# Arabidopsis thaliana STR10 (Rhodanese-like domain-containing protein 10)

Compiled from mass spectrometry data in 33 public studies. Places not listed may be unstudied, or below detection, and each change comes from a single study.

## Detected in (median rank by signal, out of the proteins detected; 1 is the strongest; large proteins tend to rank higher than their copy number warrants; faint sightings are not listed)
• rosette: no. 880 of 3800 (3 studies, 710 to 1000)
• whole plant: no. 1600 of 4600 (3 studies, 1000 to 3600)
• seedling: no. 1600 of 4800 (8 studies, middle half 1500 to 1900)
• shoot: no. 1500 of 4400 (5 studies, 1400 to 2800)
• leaf: no. 1500 of 3100 (5 studies, 850 to 2300)
• seed: no. 3500 of 7800 (1 study)

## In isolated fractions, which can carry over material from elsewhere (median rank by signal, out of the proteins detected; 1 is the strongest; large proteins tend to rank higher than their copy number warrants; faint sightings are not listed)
• shoot, thylakoids: no. 270 of 2600 (1 study)
• chloroplasts: no. 370 of 3700 (1 study)
• leaf, thylakoid membranes: no. 210 of 1100 (3 studies, 150 to 310)
• seed, polysomes: no. 1200 of 6400 (1 study)

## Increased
• whole seedlings of Arabidopsis thaliana Col-0 grown 3 days in the dark; 24 h white light vs 0 h (etiolated): 2x (n=3)
• whole seedlings of Arabidopsis thaliana Col-0 grown 3 days in the dark; 72 h white light vs 0 h (etiolated): 4.2x (n=3)
• whole seedlings of Arabidopsis thaliana Col-0 grown 3 days in the dark; 96 h white light vs 0 h (etiolated): 5.8x (n=3)

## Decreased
• seeds of Arabidopsis thaliana accession Cvi-0; imbibed (48 h) vs after-ripened seeds, monosomal fraction: 3.1x (n=3)
• seedlings of Arabidopsis thaliana Col-0; clpc1 mutant vs wild type: 2x (n=3)
• seedlings of Arabidopsis thaliana Col-0; gun1-101 clpc1 double mutant (20 days) vs wild type (11 days): 4.3x (n=3)

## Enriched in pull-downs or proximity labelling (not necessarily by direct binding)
• GFP-trap pull-downs from rosette leaves of Arabidopsis thaliana 6 h after Pf0-1 avrRps4 infiltration; YFP-PAD4 pull-down vs YFP alone: 2x (n=4)
• GFP-trap pull-downs from rosette leaves of Arabidopsis thaliana 6 h after Pf0-1 avrRps4 infiltration; SAG101-YFP pull-down vs YFP alone: 3.5x (n=4)
• anti-GFP pull-downs from leaves of adult Arabidopsis thaliana plants inoculated with Pseudomonas syringae pv. tomato DC3000 (HopZ1a); YFP-RH3 pull-down vs untransformed control, Pst DC3000 (HopZ1a) inoculated: 3x (n=3)
• anti-GFP pull-downs from three-week-old Arabidopsis thaliana plants; SWP73B-YFP pull-down vs YFP-only control: 3.4x (n=6)
• anti-GFP pull-downs from three-week-old Arabidopsis thaliana plants; SWP73A-YFP pull-down vs YFP-only control: 5.9x (n=6)
• anti-GFP pull-downs from three-week-old Arabidopsis thaliana plants; SWI3D-YFP pull-down vs YFP-only control: 6x (n=3)